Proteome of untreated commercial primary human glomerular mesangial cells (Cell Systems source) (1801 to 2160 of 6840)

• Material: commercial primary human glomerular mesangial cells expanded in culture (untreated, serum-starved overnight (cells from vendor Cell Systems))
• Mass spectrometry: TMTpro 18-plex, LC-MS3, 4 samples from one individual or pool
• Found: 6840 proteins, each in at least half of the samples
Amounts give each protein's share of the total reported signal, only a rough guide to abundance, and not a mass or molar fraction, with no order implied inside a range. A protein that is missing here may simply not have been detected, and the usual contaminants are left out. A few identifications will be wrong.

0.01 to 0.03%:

| Gene | Accession |
| --- | --- |
| AASS | Q9UDR5 |
| ABCC1 | P33527 |
| ABCD3 | P28288 |
| ABCF1 | Q8NE71 |
| ABCF3 | Q9NUQ8 |
| ABHD10 | Q9NUJ1 |
| ABHD14B | Q96IU4 |
| ACBD5 | Q5T8D3 |
| ADNP | Q9H2P0 |
| AGFG1 | P52594 |
| AHCTF1 | Q8WYP5 |
| AHCYL1 | O43865 |
| AIMP2 | Q13155 |
| ALAD | P13716 |
| AMOT | Q4VCS5 |
| ANTXR2 | P58335 |
| AP2S1 | P53680 |
| APAF1 | O14727 |
| APPL1 | Q9UKG1 |
| ARF3 | P61204 |
| ARFGEF2 | Q9Y6D5 |
| ARHGAP18 | Q8N392 |
| ARHGEF40 | Q8TER5 |
| ARHGEF7 | Q14155 |
| ARIH1 | Q9Y4X5 |
| ARMC10 | Q8N2F6 |
| ARMH3 | Q5T2E6 |
| ASCC1 | Q8N9N2 |
| ATG16L1 | Q676U5 |
| ATM | Q13315 |
| ATP1B3 | P54709 |
| ATP5MG | O75964 |
| BAG4 | O95429 |
| BAIAP2 | Q9UQB8 |
| BCAM | P50895 |
| BCL9L | Q86UU0 |
| BROX | Q5VW32 |
| CALM3 | P0DP25 |
| CASK | O14936 |
| CBX5 | P45973 |
| CCDC124 | Q96CT7 |
| CCDC50 | Q8IVM0 |
| CCDC6 | Q16204 |
| CD2AP | Q9Y5K6 |
| CDC5L | Q99459 |
| CDC73 | Q6P1J9 |
| CDH13 | P55290 |
| CDK11B | P21127 |
| CEBPZ | Q03701 |
| CEMIP2 | Q9UHN6 |
| CHKB | Q9Y259 |
| CHMP2B | Q9UQN3 |
| CHMP3 | Q9Y3E7 |
| CHMP4B | Q9H444 |
| CHORDC1 | Q9UHD1 |
| CISD2 | Q8N5K1 |
| CLN5 | O75503 |
| CLPB | Q9H078 |
| CLPX | O76031 |
| CLUH | O75153 |
| CMTR1 | Q8N1G2 |
| CNOT2 | Q9NZN8 |
| CNPY2 | Q9Y2B0 |
| COG4 | Q9H9E3 |
| COG6 | Q9Y2V7 |
| CORO2B | Q9UQ03 |
| CPM | P14384 |
| CPNE1 | Q99829 |
| CPSF3 | Q9UKF6 |
| CPT2 | P23786 |
| CRYBG3 | Q68DQ2 |
| CTNNBL1 | Q8WYA6 |
| CTSC | P53634 |
| DAG1 | Q14118 |
| DDX20 | Q9UHI6 |
| DENND3 | A2RUS2 |
| DFFA | O00273 |
| DHCR24 | Q15392 |
| DHRS3 | O75911 |
| DIAPH2 | O60879 |
| DIS3L2 | Q8IYB7 |
| DLG5 | Q8TDM6 |
| DLST | P36957 |
| DNAAF5 | Q86Y56 |
| DNAJB11 | Q9UBS4 |
| DNAJC7 | Q99615 |
| DOCK2 | Q92608 |
| DTX3L | Q8TDB6 |
| DUT | P33316 |
| DYNC1I2 | Q13409 |
| ECI1 | P42126 |
| EFHD1 | Q9BUP0 |
| EIF2AK2 | P19525 |
| EIF2B3 | Q9NR50 |
| EIF4E | P06730 |
| EIF4G3 | O43432 |
| ELOA | Q14241 |
| ELP1 | O95163 |
| EMILIN1 | Q9Y6C2 |
| ENG | P17813 |
| ENY2 | Q9NPA8 |
| EOGT | Q5NDL2 |
| EPG5 | Q9HCE0 |
| EPN1 | Q9Y6I3 |
| EPPK1 | P58107 |
| EVI5 | O60447 |
| EXOC6B | Q9Y2D4 |
| FAF1 | Q9UNN5 |
| FAF2 | Q96CS3 |
| FAM50A | Q14320 |
| FHIP2A | Q5W0V3 |
| FHL3 | Q13643 |
| FKBP14 | Q9NWM8 |
| FTO | Q9C0B1 |
| GCC1 | Q96CN9 |
| GCDH | Q92947 |
| GIT2 | Q14161 |
| GJA1 | P17302 |
| GK | P32189 |
| GLMN | Q92990 |
| GMPPA | Q96IJ6 |
| GNAI2 | P04899 |
| GNL1 | P36915 |
| GPX1 | P07203 |
| GRB2 | P62993 |
| GSDME | O60443 |
| GTF2H4 | Q92759 |
| GTF3C1 | Q12789 |
| GTPBP1 | O00178 |
| H3-3A | P84243 |
| H6PD | O95479 |
| HM13 | Q8TCT9 |
| HMBS | P08397 |
| HMGB1 | P09429 |
| HNRNPLL | Q8WVV9 |
| HNRNPUL1 | Q9BUJ2 |
| HOMER3 | Q9NSC5 |
| HSD17B11 | Q8NBQ5 |
| HSD17B12 | Q53GQ0 |
| HSPA12A | O43301 |
| HSPA14 | Q0VDF9 |
| HTT | P42858 |
| IFIT1 | P09914 |
| IFIT2 | P09913 |
| IFT81 | Q8WYA0 |
| IGFBP3 | P17936 |
| IGFBP7 | Q16270 |
| ILVBL | A1L0T0 |
| ISYNA1 | Q9NPH2 |
| ITPA | Q9BY32 |
| KIF13A | Q9H1H9 |
| KIF2A | O00139 |
| KPNA3 | O00505 |
| LACTB2 | Q53H82 |
| LAMA2 | P24043 |
| LGMN | Q99538 |
| LPCAT1 | Q8NF37 |
| LSG1 | Q9H089 |
| LSM2 | Q9Y333 |
| LTBP1 | Q14766 |
| MAGED1 | Q9Y5V3 |
| MAN2B1 | O00754 |
| MAP3K20 | Q9NYL2 |
| MAVS | Q7Z434 |
| MBNL1 | Q9NR56 |
| MBOAT7 | Q96N66 |
| MCCC2 | Q9HCC0 |
| MCM5 | P33992 |
| MEAK7 | Q6P9B6 |
| MFN1 | Q8IWA4 |
| MGST3 | O14880 |
| MICAL2 | O94851 |
| MINK1 | Q8N4C8 |
| MIPEP | Q99797 |
| MLEC | Q14165 |
| MMP14 | P50281 |
| MORC2 | Q9Y6X9 |
| MOXD1 | Q6UVY6 |
| MPZL1 | O95297 |
| MRPS9 | P82933 |
| MRTO4 | Q9UKD2 |
| MTA1 | Q13330 |
| MXRA8 | Q9BRK3 |
| NAPA | P54920 |
| NAXE | Q8NCW5 |
| NCAPG | Q9BPX3 |
| NDUFS2 | O75306 |
| NDUFV2 | P19404 |
| NECAP2 | Q9NVZ3 |
| NEGR1 | Q7Z3B1 |
| NEMF | O60524 |
| NFKB1 | P19838 |
| NFKB2 | Q00653 |
| NFXL1 | Q6ZNB6 |
| NHLRC2 | Q8NBF2 |
| NIP7 | Q9Y221 |
| NKRF | O15226 |
| NLE1 | Q9NVX2 |
| NOL11 | Q9H8H0 |
| NPC1 | O15118 |
| NSDHL | Q15738 |
| NSFL1C | Q9UNZ2 |
| NT5C2 | P49902 |
| NUP37 | Q8NFH4 |
| OBSL1 | O75147 |
| OGT | O15294 |
| OS9 | Q13438 |
| OSBPL8 | Q9BZF1 |
| OXCT1 | P55809 |
| OXR1 | Q8N573 |
| PAPOLA | P51003 |
| PC | P11498 |
| PCYT1A | P49585 |
| PDE12 | Q6L8Q7 |
| PDE4DIP | Q5VU43 |
| PDHA1 | P08559 |
| PDXDC1 | Q6P996 |
| PEPD | P12955 |
| PFDN6 | O15212 |
| PGAM5 | Q96HS1 |
| PIK3CA | P42336 |
| PIP4K2C | Q8TBX8 |
| PLBD2 | Q8NHP8 |
| PLCD3 | Q8N3E9 |
| PLEKHA2 | Q9HB19 |
| PLXND1 | Q9Y4D7 |
| PMPCA | Q10713 |
| POFUT2 | Q9Y2G5 |
| PPCS | Q9HAB8 |
| PPIF | P30405 |
| PPP1R10 | Q96QC0 |
| PPP1R12C | Q9BZL4 |
| PPP4R1 | Q8TF05 |
| PPWD1 | Q96BP3 |
| PRDX4 | Q13162 |
| PRMT3 | O60678 |
| PSMC5 | P62195 |
| PSMD7 | P51665 |
| PSME4 | Q14997 |
| PTPN9 | P43378 |
| PTTG1IP | P53801 |
| PURB | Q96QR8 |
| PYCR2 | Q96C36 |
| RAB10 | P61026 |
| RAB11FIP5 | Q9BXF6 |
| RAB1B | Q9H0U4 |
| RAB35 | Q15286 |
| RAB3A | P20336 |
| RAB3B | P20337 |
| RAB6A | P20340 |
| RAE1 | P78406 |
| RALBP1 | Q15311 |
| RAPH1 | Q70E73 |
| RBM22 | Q9NW64 |
| RBM27 | Q9P2N5 |
| RBMS2 | Q15434 |
| RELA | Q04206 |
| RFC3 | P40938 |
| RIC8A | Q9NPQ8 |
| RILPL1 | Q5EBL4 |
| RMDN1 | Q96DB5 |
| RMDN3 | Q96TC7 |
| RNF14 | Q9UBS8 |
| RNF20 | Q5VTR2 |
| RNF214 | Q8ND24 |
| RPL32 | P62910 |
| RPS20 | P60866 |
| S100A10 | P60903 |
| SAMD9 | Q5K651 |
| SAMM50 | Q9Y512 |
| SART3 | Q15020 |
| SASH1 | O94885 |
| SBF1 | O95248 |
| SDAD1 | Q9NVU7 |
| SEC11A | P67812 |
| SEH1L | Q96EE3 |
| SERPINE2 | P07093 |
| SH3BGRL | O75368 |
| SHC1 | P29353 |
| SIN3A | Q96ST3 |
| SIRPA | P78324 |
| SLAIN2 | Q9P270 |
| SLC25A13 | Q9UJS0 |
| SLC2A1 | P11166 |
| SLC8A1 | P32418 |
| SLTM | Q9NWH9 |
| SMAD4 | Q13485 |
| SMARCA1 | P28370 |
| SMARCA2 | P51531 |
| SMG1 | Q96Q15 |
| SMYD3 | Q9H7B4 |
| SOD2 | P04179 |
| SPATA20 | Q8TB22 |
| SPCS2 | Q15005 |
| SPECC1 | Q5M775 |
| SPG7 | Q9UQ90 |
| SRGAP2 | O75044 |
| SRSF9 | Q13242 |
| STAM | Q92783 |
| STUB1 | Q9UNE7 |
| STX5 | Q13190 |
| STX7 | O15400 |
| STXBP1 | P61764 |
| SUGP2 | Q8IX01 |
| SUPT6H | Q7KZ85 |
| SYAP1 | Q96A49 |
| SYNJ2 | O15056 |
| SYNPO | Q8N3V7 |
| TAP2 | Q03519 |
| TBC1D13 | Q9NVG8 |
| TBC1D4 | O60343 |
| TBC1D9B | Q66K14 |
| TBCA | O75347 |
| TBK1 | Q9UHD2 |
| TDRD7 | Q8NHU6 |
| TECR | Q9NZ01 |
| TFAM | Q00059 |
| THOC1 | Q96FV9 |
| TMED4 | Q7Z7H5 |
| TMEM263 | Q8WUH6 |
| TMOD2 | Q9NZR1 |
| TNPO1 | Q92973 |
| TNRC6B | Q9UPQ9 |
| TOMM40 | O96008 |
| TOR1AIP2 | Q8NFQ8 |
| TPMT | P51580 |
| TRAM1 | Q15629 |
| TRAPPC12 | Q8WVT3 |
| TRIM4 | Q9C037 |
| TRIP4 | Q15650 |
| TTC1 | Q99614 |
| TUBB4B | P68371 |
| TXLNG | Q9NUQ3 |
| U2AF1 | Q01081 |
| UAP1 | Q16222 |
| UBA3 | Q8TBC4 |
| UBAP2 | Q5T6F2 |
| UBE2M | P61081 |
| UBE2Z | Q9H832 |
| UBE3C | Q15386 |
| UBLCP1 | Q8WVY7 |
| UCHL5 | Q9Y5K5 |
| UQCRC1 | P31930 |
| USP10 | Q14694 |
| USP53 | Q70EK8 |
| VPS26B | Q4G0F5 |
| VPS33A | Q96AX1 |
| WAPL | Q7Z5K2 |
| WDR75 | Q8IWA0 |
| WDR82 | Q6UXN9 |
| WNT5A | P41221 |
| WTAP | Q15007 |
| YAP1 | P46937 |
| YBX1 | P67809 |
| YBX3 | P16989 |
| ZC2HC1A | Q96GY0 |
| ZFYVE16 | Q7Z3T8 |
| ZNF326 | Q5BKZ1 |
| ZNF622 | Q969S3 |
| ZNF830 | Q96NB3 |